== SPTA1 Spectrin alpha, erythrocytic 1, Felis catus ==

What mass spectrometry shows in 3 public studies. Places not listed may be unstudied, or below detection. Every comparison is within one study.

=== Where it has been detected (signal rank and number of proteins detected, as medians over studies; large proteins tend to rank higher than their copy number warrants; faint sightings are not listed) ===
blood — no. 20 of 55 (1 study)
renal medulla — no. 810 of 2400 (1 study)
connective tissue — no. 1200 of 1800 (1 study)
renal cortex — no. 1700 of 2600 (1 study)